EIF2B2 (Translation initiation factor eIF2B subunit beta) in Homo sapiens [P49770] (entries 1 to 225 of 677)

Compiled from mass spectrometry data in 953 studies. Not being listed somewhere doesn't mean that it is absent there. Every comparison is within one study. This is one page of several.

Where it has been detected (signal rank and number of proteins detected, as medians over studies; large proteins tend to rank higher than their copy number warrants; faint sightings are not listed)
* Flp-In 293 cells — #1100 of 7700 (1 study)
* RC-K8 cells — #1200 of 7800 (1 study)
* MAST109 cells — #1300 of 8700 (1 study)
* imBMEP-A cells — #860 of 3500 (1 study)
* HMy2.C1R cells — #1300 of 7700 (1 study)
* KCNR cells — #1400 of 8700 (1 study)
* Mast97 cells — #1500 of 8700 (1 study)
* hematopoietic stem cells — #940 of 3500 (1 study)
* SK-MEL-147 cells — #1400 of 8000 (1 study)
* UM-UC-3 cells — #1200 of 5200 (1 study)
* HEK293 Flp-In cells — #1500 of 8400 (1 study)
* reticulocytes — #560 of 1200 (1 study)
* BLM cells — #1500 of 7700 (1 study)
* SK-N-BE(2)-C cells — #1200 of 4700 (1 study)
* skeletal muscle fibers — #760 of 2000 (2 studies, 220 to 1300)
* cancer cell lines — #1500 of 6900 (2 studies, 1100 to 1900)
* cultured cancer cells — #1600 of 8300 (1 study)
* A431 cells — #1400 of 6200 (4 studies, 1000 to 2200)
* SK-MEL-2 cells — #1500 of 6600 (1 study)
* HAP1 cells — #1500 of 7100 (11 studies, middle half 1300 to 2100)
* lung microvascular endothelial cells — #1200 of 4600 (1 study)
* 1321N1 cells — #1900 of 11000 (1 study)
* lymphoma cell lines — #1800 of 9100 (1 study)
* MO3.13 cells — #1100 of 3200 (1 study)
* SK-MEL-239 cells — #1300 of 4700 (1 study)
* A375R cells — #1400 of 5600 (1 study)
* LNCaP AI cells — #1600 of 6700 (1 study)
* H460 cells — #1500 of 6500 (1 study)
* osteosarcoma cells — #1600 of 7100 (1 study)
* Kasumi-1 cells — #1300 of 4500 (3 studies, 1200 to 1700)
* OECM-1 cells — #1600 of 6700 (1 study)
* OCI-AML2 cells — #1400 of 5200 (2 studies, 1200 to 1600)
* coronary artery endothelial cells — #1400 of 4700 (3 studies, 1200 to 2100)
* pancreas — #1300 of 4500 (5 studies, 1200 to 3400)
* sperm — #1400 of 5000 (5 studies, 1000 to 2100)
* Hs 578T cells — #1500 of 5600 (2 studies, 1100 to 1900)
* IMR-90 cells — #1700 of 7500 (1 study)
* SET-2 cells — #1500 of 5900 (1 study)
* Huh7 cells (Homo sapiens with MERS coronavirus) — #1700 of 6900 (1 study)
* HEL92.1.7 cells — #1600 of 5800 (1 study)
* urothelial cells (Homo sapiens with BK polyomavirus) — #1800 of 7500 (1 study)
* AGS cells — #1500 of 5300 (3 studies, 1200 to 2900)
* U2OS cells — #1500 of 5200 (18 studies, middle half 1100 to 2000)
* GAMG cells — #1700 of 7000 (2 studies, 1400 to 2000)
* JeKo-1 cells — #1500 of 5500 (1 study)
* bone marrow mesenchymal stem cells — #1700 of 7100 (1 study)
* SKOV3-IP1 cells — #1600 of 6300 (1 study)
* urothelial cells — #1800 of 7500 (1 study)
* SiHa cells (Homo sapiens with Human papillomavirus type 16) — #1300 of 3900 (1 study)
* NCI-H2030 cells — #1600 of 5600 (2 studies, 1500 to 1600)
* articular chondrocytes — #1800 of 7200 (1 study)
* iPSC-derived myoblasts — #1600 of 5700 (1 study)
* A431/CCKBR cells — #1300 of 3500 (1 study)
* glioma stem cells — #1800 of 7000 (3 studies, 1500 to 3000)
* LP-1 cells — #1900 of 8100 (1 study)
* NCI-H1975 cells — #1600 of 5500 (2 studies, 1400 to 1700)
* tumor pericytes — #1600 of 5600 (1 study)
* SK-N-BE(2) cells (Homo sapiens with Human alphaherpesvirus 3) — #1600 of 5600 (1 study)
* KG-1 cells — #1700 of 6000 (1 study)
* glioblastoma stem cells — #1300 of 3400 (1 study)
* U1 cells (Homo sapiens with Human immunodeficiency virus 1) — #1800 of 6400 (1 study)
* giant cell tumor of bone cells — #1900 of 7000 (1 study)
* Ramos cells — #1500 of 4500 (5 studies, 1400 to 1800)
* iPSC-derived astrocytes (Homo sapiens with JC polyomavirus) — #2000 of 7600 (1 study)
* fibroblasts (Homo sapiens with human cytomegalovirus) — #1800 of 6600 (1 study)
* placenta barrier model — #1900 of 7000 (1 study)
* T-REx-293 cells — #1900 of 7100 (2 studies, 1300 to 2500)
* Mono-Mac-6 cells — #1700 of 6000 (1 study)
* HUVEC-CS cells — #1700 of 5900 (1 study)
* KG-1a cells — #1800 of 6000 (1 study)
* OCI-AML5 cells — #1800 of 5900 (1 study)
* MNT-1 cells — #1700 of 5800 (2 studies, 1700 to 1800)
* GSC456 glioblastoma stem cells — #1900 of 7000 (1 study)
* SD-1 cells — #1700 of 5700 (1 study)
* Huh7 cells (Homo sapiens with SARS coronavirus) — #1900 of 6500 (1 study)
* ERα-CALUX cells — #1600 of 4700 (1 study)
* LPS141 cells — #1900 of 6600 (1 study)
* SK-OV-3 cells — #1600 of 4800 (3 studies, 1500 to 3400)
* TT cells — #2100 of 8100 (1 study)
* SUM159PT cells — #1700 of 5600 (5 studies, 1300 to 2700)
* UT-7 cells — #1800 of 5900 (1 study)
* glioblastoma cells — #1900 of 6800 (4 studies, 1700 to 2700)
* iPSC-derived midbrain progenitor cells — #1900 of 6700 (1 study)
* PC-3 cells — #1900 of 6400 (9 studies, middle half 1600 to 2300)
* THP-1 cells (Homo sapiens with Semliki Forest virus) — #1700 of 4900 (1 study)
* OPM-2 cells — #2100 of 8100 (1 study)
* OCI-Ly1 cells — #2100 of 7900 (1 study)
* H4 neuroglioma cells — #1400 of 3500 (1 study)
* Merkel cell carcinoma xenograft tumor (Homo sapiens with Mus musculus) — #2500 of 11000 (1 study)
* JSQ-3 cells — #1400 of 3300 (1 study)
* SCC61 cells — #1400 of 3300 (1 study)
* COR-L24 cells — #2200 of 8500 (1 study)
* HL-60 cells — #1800 of 5500 (4 studies, 1100 to 2300)
* HEK293 cells — #1900 of 6400 (41 studies, middle half 1600 to 2500)
* lung — #2300 of 8800 (3 studies, 1600 to 2500)
* NB4 cells — #1700 of 4900 (2 studies, 1500 to 1900)
* HMC3 cells — #2200 of 8100 (2 studies, 2000 to 2400)
* skin organoid epidermis — #2000 of 7100 (1 study)
* patient-derived tumoroids — #2000 of 6600 (1 study)
* Ishikawa cells — #1800 of 5400 (2 studies, 1500 to 2100)
* mesenchymal stem cells — #2000 of 6900 (2 studies, 1900 to 2200)
* 143B cells — #1600 of 4500 (1 study)
* differentiated neural progenitor cells — #1900 of 5900 (1 study)
* MM6 cells — #1900 of 5900 (1 study)
* Expi293F cells — #1400 of 3400 (1 study)
* A375 cells — #1900 of 6000 (13 studies, middle half 1700 to 2600)
* NCI-H292 cells — #1900 of 6000 (1 study)
* HFFF-TERT fibroblasts (Homo sapiens with human cytomegalovirus) — #1900 of 5800 (1 study)
* LS1034 cells — #2200 of 7900 (1 study)
* renal proximal tubular epithelial cells — #2100 of 7500 (1 study)
* Ewing sarcoma cells — #2100 of 7300 (1 study)
* exocrine pancreas — #1900 of 5800 (2 studies, 1500 to 2200)
* A673 cells — #1900 of 5900 (2 studies, 1700 to 2100)
* SIG-M5 cells — #1900 of 5800 (1 study)
* U937 cells — #1800 of 5400 (6 studies, 1600 to 2500)
* iPSC-derived cardioids — #1700 of 4600 (1 study)
* Panc-1 cells — #2000 of 6600 (5 studies, 1700 to 2700)
* HLE-B3 cells — #1700 of 4600 (1 study)
* endothelial cells — #1600 of 4300 (1 study)
* MDA-MB-231 cells — #1700 of 4900 (31 studies, middle half 1500 to 2000)
* exocrine pancreas parenchyma — #1900 of 5900 (1 study)
* trophectoderm stem cells — #1400 of 3000 (1 study)
* SNU-387 cells — #2000 of 6300 (2 studies, 1700 to 2300)
* brain endothelial cells — #2300 of 8500 (1 study)
* SaOS-2 cells — #1800 of 5400 (2 studies, 1700 to 2000)
* hTERT RPE-1 cells — #2100 of 7100 (3 studies, 1700 to 2700)
* OCI-AML3 cells — #1700 of 4300 (3 studies, 1300 to 2100)
* MEG-01 cells — #2200 of 7300 (2 studies, 1600 to 2700)
* AMO-1 cells — #1800 of 5300 (1 study)
* 293T cells (Homo sapiens with Severe acute respiratory syndrome coronavirus 2) — #2200 of 7600 (1 study)
* ME-1 cells — #1900 of 5800 (1 study)
* colorectal cancer organoids — #2000 of 6200 (3 studies, 1500 to 2300)
* MOLM-13 cells — #1900 of 5800 (3 studies, 1300 to 2500)
* HCCLM3 cells — #1900 of 5800 (1 study)
* MM.1S cells — #1900 of 5600 (8 studies, middle half 1700 to 2300)
* HPNE cells — #1800 of 4900 (1 study)
* SK-MEL-28 cells — #2100 of 7000 (2 studies, 1900 to 2300)
* MelJuSo cells — #1800 of 5000 (2 studies, 1600 to 2000)
* renal proximal tubular epithelial cells (Homo sapiens with BK polyomavirus) — #2200 of 7500 (1 study)
* DAOY cells — #2000 of 5900 (2 studies, 1800 to 2200)
* SEM cells — #2300 of 8100 (1 study)
* SK-N-BE(2) cells — #2100 of 6600 (2 studies, 1800 to 2400)
* RPMI-8226 cells — #2000 of 6200 (2 studies, 1800 to 2200)
* colon organoids — #2200 of 7500 (1 study)
* Huh7 cells — #2200 of 7300 (10 studies, middle half 1900 to 2600)
* RD cells (Homo sapiens with Enterovirus A71) — #1300 of 2600 (1 study)
* prostate tumor orthograft (Homo sapiens with Mus musculus) — #1400 of 3000 (1 study)
* RD cells — #2300 of 7700 (2 studies, 2200 to 2300)
* Jurkat cells — #2000 of 6200 (17 studies, middle half 1600 to 2700)
* H1299 cells — #2200 of 7300 (3 studies, 2100 to 2300)
* MKL-1 cells (Homo sapiens with Merkel cell polyomavirus) — #1600 of 3900 (1 study)
* DLD-1 cells — #1700 of 4200 (8 studies, middle half 1300 to 2100)
* luminal progenitor cells — #2000 of 5800 (1 study)
* LM3 cells — #1900 of 5300 (1 study)
* K562 cells — #2000 of 6000 (22 studies, middle half 1400 to 2400)
* microglia — #2200 of 7200 (1 study)
* N/TERT keratinocytes — #1800 of 4700 (1 study)
* TIG-3 cells — #2100 of 6700 (1 study)
* RKO cells — #1900 of 5200 (9 studies, middle half 1400 to 2600)
* primary hepatocytes — #1900 of 5400 (2 studies, 1600 to 2300)
* BE(2)-C cells — #1900 of 5400 (2 studies, 220 to 3700)
* iPSC-derived macrophages — #1900 of 5300 (3 studies, 1800 to 2100)
* A549-ACE2 cells (Homo sapiens with Severe acute respiratory syndrome-related coronavirus) — #2000 of 5700 (1 study)
* cortical organoids — #1900 of 4900 (4 studies, 1400 to 3200)
* DU145 cells — #2100 of 6200 (2 studies, 2000 to 2200)
* ML-2 cells — #2000 of 5800 (1 study)
* prostate cancer cells — #2300 of 7100 (3 studies, 700 to 4800)
* liver sinusoidal endothelial cells — #2200 of 6800 (1 study)
* WaGa cells (Homo sapiens with Merkel cell polyomavirus) — #1700 of 4200 (1 study)
* THP-1 cells — #1900 of 5100 (15 studies, middle half 1600 to 2700)
* EA.hy926 cells — #2400 of 7900 (2 studies, 1700 to 3000)
* TEX cells — #2200 of 6800 (1 study)
* prostate cancer organoids — #2300 of 7100 (1 study)
* THP-1 macrophages — #1900 of 4800 (8 studies, middle half 1700 to 2200)
* osteoblasts — #2300 of 7100 (1 study)
* blood outgrowth endothelial cells — #2500 of 8300 (1 study)
* HUVEC — #2300 of 7500 (4 studies, 1600 to 2600)
* EOL-1 cells — #2100 of 5900 (1 study)
* MV4-11 cells — #2200 of 6300 (6 studies, 1700 to 3000)
* MCF7-TR cells — #1500 of 3100 (1 study)
* HEK293T cells — #2000 of 5600 (38 studies, middle half 1500 to 2400)
* A549-ACE2 cells — #2000 of 5700 (3 studies, 1700 to 2800)
* U251 cells — #2000 of 5400 (3 studies, 2000 to 2600)
* Calu-3 cells (Homo sapiens with Severe acute respiratory syndrome coronavirus 2) — #2400 of 7400 (4 studies, 1800 to 2500)
* pancreatic stellate cells — #1800 of 4200 (1 study)
* HT-1080 cells — #1900 of 5000 (5 studies, 1400 to 2900)
* lung endothelial cells — #2500 of 8500 (1 study)
* pancreatic islets — #2100 of 5800 (2 studies)
* MCF-7 cells — #2200 of 6100 (22 studies, middle half 1900 to 2500)
* SW48 cells — #1600 of 3400 (1 study)
* MRC-5 cells — #1900 of 4700 (2 studies, 1200 to 2500)
* NCI-H838 cells — #1500 of 3100 (1 study)
* ovarian tumor — #2400 of 7300 (3 studies, 2000 to 3500)
* aortic endothelial cells — #2200 of 6100 (2 studies, 1800 to 2500)
* OV81.2 cells — #2300 of 7200 (1 study)
* MCF10A cells — #2200 of 6300 (7 studies, 1300 to 3500)
* cervical squamous cell carcinoma cells — #2200 of 6300 (1 study)
* retinal pigment epithelium — #2300 of 7100 (1 study)
* skin fibroblasts — #1900 of 4500 (6 studies, 1700 to 3100)
* iPSC-derived cardiomyocytes — #2200 of 6100 (6 studies, 1600 to 3200)
* SW480 cells — #2300 of 6700 (8 studies, middle half 1600 to 3000)
* cancer-associated fibroblasts — #2300 of 6700 (2 studies, 2200 to 2400)
* 786-O cells — #1100 of 1600 (1 study)
* QBI-293 cells — #2300 of 7000 (1 study)
* bone marrow plasma cells — #2000 of 4900 (2 studies, 1900 to 2000)
* embryonic stem cells — #2400 of 7200 (5 studies, 1600 to 3500)
* T47D cells — #1900 of 4800 (7 studies, 1100 to 2400)
* SK-BR-3 cells — #2100 of 5600 (3 studies, 1100 to 2400)
* OE19 cells — #1600 of 3200 (1 study)
* AC16 cells — #2300 of 6500 (2 studies, 1900 to 2600)
* HCC1937 cells — #1800 of 4100 (1 study)
* H1792 cells — #1500 of 2900 (1 study)
* SH-SY5Y cells — #2400 of 7500 (13 studies, middle half 2200 to 2600)
* bone marrow reticulocytes — #1200 of 1700 (1 study)
* HFF-1 cells (Homo sapiens with Human betaherpesvirus 5) — #2000 of 5100 (1 study)
* mammary epithelial and breast cancer cell lines — #1800 of 4300 (1 study)
* LX-2 cells — #2400 of 7300 (2 studies, 1800 to 3100)
* PeTa cells — #1700 of 3700 (1 study)
* hESC-derived organoids — #2400 of 7200 (1 study)
* blood platelets — #1700 of 3700 (2 studies, 1600 to 1800)
* SCC13 cells — #1900 of 4400 (1 study)
* SW620 cells — #2300 of 6700 (4 studies, 1500 to 3200)
* A549-ACE2 cells (Homo sapiens with Severe acute respiratory syndrome coronavirus 2) — #2100 of 5700 (3 studies, 1700 to 2800)
* HPAC cells — #2200 of 6100 (1 study)
* neuroblastoma cells — #1800 of 3800 (1 study)